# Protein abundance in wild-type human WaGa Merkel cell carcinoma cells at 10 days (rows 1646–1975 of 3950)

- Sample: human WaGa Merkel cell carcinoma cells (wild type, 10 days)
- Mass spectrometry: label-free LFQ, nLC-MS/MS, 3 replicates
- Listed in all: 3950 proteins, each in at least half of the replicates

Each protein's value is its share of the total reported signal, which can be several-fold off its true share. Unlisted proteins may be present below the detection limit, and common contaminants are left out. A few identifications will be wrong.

- EIF2B5 [69 ppm]
- TAF15 [69 ppm]
- OXA1L [69 ppm]
- POLR1C [68 ppm]
- COPS8 [68 ppm]
- CORO1C [68 ppm]
- PGM2L1 [68 ppm]
- NUP62 [68 ppm]
- PDCD11 [68 ppm]
- TMEM109 [68 ppm]
- UBE2O [68 ppm]
- COCH [68 ppm]
- TRNT1 [68 ppm]
- UQCR10 [68 ppm]
- RING1 [68 ppm]
- EIF3H [68 ppm]
- POLR2E [68 ppm]
- PNKP [68 ppm]
- SH3BGRL3 [68 ppm]
- VCL [67 ppm]
- HSPBP1 [67 ppm]
- STK24 [67 ppm]
- TRMT61A [67 ppm]
- CDK5RAP3 [67 ppm]
- SLC25A12 [67 ppm]
- WTAP [67 ppm]
- GRSF1 [67 ppm]
- NDUFA8 [67 ppm]
- ALDH2 [67 ppm]
- DNAH5 [67 ppm]
- GSTO1 [66 ppm]
- HSD17B4 [66 ppm]
- PYCR2 [66 ppm]
- SMARCAD1 [66 ppm]
- PPP2R5D [66 ppm]
- NCAPD2 [66 ppm]
- NHP2 [66 ppm]
- PM20D2 [66 ppm]
- GLMN [66 ppm]
- PADI2 [66 ppm]
- MESD [65 ppm]
- PHC2 [65 ppm]
- PRRC2A [65 ppm]
- FAT3 [65 ppm]
- INTS3 [65 ppm]
- EXOSC3 [65 ppm]
- YY1 [65 ppm]
- RBM15 [65 ppm]
- TMED7 [65 ppm]
- GORASP2 [65 ppm]
- LTN1 [64 ppm]
- LEMD2 [64 ppm]
- NDUFB10 [64 ppm]
- CUL4A [64 ppm]
- NUP214 [64 ppm]
- TMCO1 [64 ppm]
- RAB18 [64 ppm]
- IK [64 ppm]
- VAMP2 [64 ppm]
- CELF2 [64 ppm]
- RNF40 [64 ppm]
- IWS1 [64 ppm]
- SNRPB2 [63 ppm]
- MYCBP [63 ppm]
- THOC3 [63 ppm]
- EMC3 [63 ppm]
- DCK [63 ppm]
- ECPAS [63 ppm]
- PPIL1 [63 ppm]
- SEC61B [62 ppm]
- NUP85 [62 ppm]
- ASH2L [62 ppm]
- NRM [62 ppm]
- KIF5C [62 ppm]
- LYPLA1 [62 ppm]
- REXO2 [62 ppm]
- DDAH2 [62 ppm]
- CEP170 [62 ppm]
- DNAJC5 [62 ppm]
- APRT [62 ppm]
- SNX3 [62 ppm]
- NAA25 [61 ppm]
- PLOD3 [61 ppm]
- TEX10 [61 ppm]
- WNK1 [61 ppm]
- MTHFD1L [61 ppm]
- B3GAT3 [61 ppm]
- DPY30 [61 ppm]
- NOP9 [61 ppm]
- NCOA5 [61 ppm]
- BPHL [61 ppm]
- SORD [61 ppm]
- PIGT [61 ppm]
- SMARCB1 [61 ppm]
- TOLLIP [61 ppm]
- SMAD1 [61 ppm]
- PIGS [60 ppm]
- VAC14 [60 ppm]
- GSR [60 ppm]
- JPT1 [60 ppm]
- PFDN1 [60 ppm]
- CDCP1 [60 ppm]
- TMED4 [60 ppm]
- GBE1 [60 ppm]
- PPIL3 [60 ppm]
- MAPK8IP3 [60 ppm]
- PHF6 [60 ppm]
- TPM1 [60 ppm]
- MPDU1 [60 ppm]
- EMD [60 ppm]
- RMND1 [60 ppm]
- TMEM87A [59 ppm]
- EPM2AIP1 [59 ppm]
- GAPVD1 [59 ppm]
- ECHDC1 [59 ppm]
- ERG28 [59 ppm]
- ARHGEF1 [59 ppm]
- NCSTN [59 ppm]
- SEL1L [59 ppm]
- GOLGB1 [59 ppm]
- SMAP [59 ppm]
- PUM1 [59 ppm]
- ACSL6 [59 ppm]
- MGST1 [59 ppm]
- NELFE [59 ppm]
- KPNA6/KPNA5 [59 ppm]
- ENY2 [59 ppm]
- SFXN3 [59 ppm]
- GOLT1B [59 ppm]
- AP2M1 [58 ppm]
- ARFGEF1 [58 ppm]
- EMC2 [58 ppm]
- MOB1B/MOB1A [58 ppm]
- MDC1 [58 ppm]
- RRP12 [58 ppm]
- C11orf54 [58 ppm]
- HEBP2 [58 ppm]
- APOO [58 ppm]
- PGM3 [58 ppm]
- PDXK [58 ppm]
- PPM1E [58 ppm]
- DDX49 [58 ppm]
- OARD1 [58 ppm]
- CARM1 [58 ppm]
- RPAP3 [58 ppm]
- EPS15L1 [57 ppm]
- RCN2 [57 ppm]
- FAM50A/FAM50B [57 ppm]
- NOP2 [57 ppm]
- METAP1 [57 ppm]
- STK39 [57 ppm]
- OSBPL8 [57 ppm]
- TBC1D24 [57 ppm]
- PITPNA [57 ppm]
- OSBPL1A [57 ppm]
- UBTF [57 ppm]
- COPS7B [57 ppm]
- PREB [57 ppm]
- ZW10 [56 ppm]
- MPST [56 ppm]
- CZIB [56 ppm]
- TSR1 [56 ppm]
- INF2 [56 ppm]
- ATP5MJ [56 ppm]
- DDX50 [56 ppm]
- LIPA [56 ppm]
- ARID1B [56 ppm]
- FLOT2 [56 ppm]
- PPP4C [55 ppm]
- CPNE1 [55 ppm]
- ERI3 [55 ppm]
- COX6B1 [55 ppm]
- BOP1 [55 ppm]
- PRCP [55 ppm]
- MTX1 [55 ppm]
- RNGTT [55 ppm]
- DHX36 [54 ppm]
- RRS1 [54 ppm]
- ALDH5A1 [54 ppm]
- SNX6 [54 ppm]
- VIRMA [54 ppm]
- AGPS [54 ppm]
- WDR18 [54 ppm]
- FAF2 [54 ppm]
- TFIP11 [54 ppm]
- CDK5 [54 ppm]
- NEFL [54 ppm]
- GRIPAP1 [54 ppm]
- RNMT [54 ppm]
- ARFGAP2 [54 ppm]
- ALDH16A1 [54 ppm]
- RDH14 [54 ppm]
- BZW2 [54 ppm]
- GPRIN1 [54 ppm]
- SNX5 [54 ppm]
- DNAJC7 [54 ppm]
- FMR1 [53 ppm]
- UBE3A [53 ppm]
- GLUL [53 ppm]
- GATAD2B [53 ppm]
- PPP4R2 [53 ppm]
- CAMK2D [53 ppm]
- EXOSC9 [53 ppm]
- NDUFS2 [53 ppm]
- POGZ [53 ppm]
- MBD3 [53 ppm]
- GEMIN5 [53 ppm]
- SYN2 [53 ppm]
- DNAJC19 [53 ppm]
- RBM42 [53 ppm]
- SLC35A4 [53 ppm]
- LPCAT1 [53 ppm]
- TMT1A [52 ppm]
- MGST3 [52 ppm]
- GNA13 [52 ppm]
- USP10 [52 ppm]
- PELO [52 ppm]
- MTOR [52 ppm]
- PQBP1 [52 ppm]
- STK38 [52 ppm]
- BDH1 [52 ppm]
- ABCF2 [52 ppm]
- TMED8 [52 ppm]
- BAG5 [52 ppm]
- GLB1 [52 ppm]
- SH3GLB2 [52 ppm]
- ACBD3 [52 ppm]
- AP3M1 [51 ppm]
- JPT2 [51 ppm]
- EXOSC2 [51 ppm]
- RBM24/RBM38 [51 ppm]
- OAS3 [51 ppm]
- RIOX1 [51 ppm]
- STAT1 [51 ppm]
- PPIG [51 ppm]
- UBFD1 [51 ppm]
- STRN3 [51 ppm]
- ARMC6 [50 ppm]
- TASOR2 [50 ppm]
- VGF [50 ppm]
- AKAP1 [50 ppm]
- LZIC [50 ppm]
- HSPB1 [50 ppm]
- NRAS [50 ppm]
- RTF1 [50 ppm]
- PDE12 [50 ppm]
- MRPS22 [50 ppm]
- HSDL2 [50 ppm]
- NAT10 [50 ppm]
- SEPTIN3 [50 ppm]
- CDK2 [50 ppm]
- BTF3 [50 ppm]
- LSS [50 ppm]
- TAGLN3 [50 ppm]
- TJP2 [49 ppm]
- ARFIP1 [49 ppm]
- PDCD10 [49 ppm]
- ZMYND8 [49 ppm]
- EXD2 [49 ppm]
- LIN7C [49 ppm]
- S100A16 [49 ppm]
- NPLOC4 [49 ppm]
- OTUD6B [49 ppm]
- TXNDC12 [49 ppm]
- MYO1E [49 ppm]
- COG3 [49 ppm]
- SRI [49 ppm]
- DDX24 [49 ppm]
- PCIF1 [49 ppm]
- HEATR1 [49 ppm]
- CMIP [49 ppm]
- IDI1 [49 ppm]
- LARS2 [49 ppm]
- CDV3 [49 ppm]
- SPTLC1 [49 ppm]
- PES1 [49 ppm]
- NDUFAF2 [49 ppm]
- TBPL1 [49 ppm]
- TMED5 [48 ppm]
- SKIC8 [48 ppm]
- RFC1 [48 ppm]
- EMC7 [48 ppm]
- TOM1L1 [48 ppm]
- CYB5A [48 ppm]
- HM13 [48 ppm]
- UROD [48 ppm]
- NUDT3 [48 ppm]
- CLGN [48 ppm]
- GSTZ1 [48 ppm]
- IPO4 [48 ppm]
- TPRKB [48 ppm]
- RBBP9 [48 ppm]
- POLR2H [48 ppm]
- SMAD4 [48 ppm]
- PPP6C [48 ppm]
- APPL1 [48 ppm]
- WDR77 [48 ppm]
- SUGP2 [48 ppm]
- ARF6 [48 ppm]
- DCUN1D5 [48 ppm]
- ATL1 [48 ppm]
- QNG1 [47 ppm]
- DRAP1 [47 ppm]
- BRI3BP [47 ppm]
- UFM1 [47 ppm]
- ZC3H14 [47 ppm]
- PIP4P1 [47 ppm]
- CHLSN [47 ppm]
- GRWD1 [47 ppm]
- TRA2A [47 ppm]
- FAM136A [47 ppm]
- BLVRA [47 ppm]
- OGA [47 ppm]
- PHF3 [47 ppm]
- ASAH1 [47 ppm]
- ZC3H4 [47 ppm]
- ANKHD1 [47 ppm]
- CD47 [47 ppm]
- CDK9 [47 ppm]
- TXNL4A [47 ppm]
- FLOT1 [47 ppm]
- SCAMP3 [47 ppm]
- GTF3C5 [47 ppm]
- GPT2 [46 ppm]
- EXOSC7 [46 ppm]
- FDXR [46 ppm]
- SPCS3 [46 ppm]
- NAPB [46 ppm]
- VPS26B [46 ppm]
- AGA [46 ppm]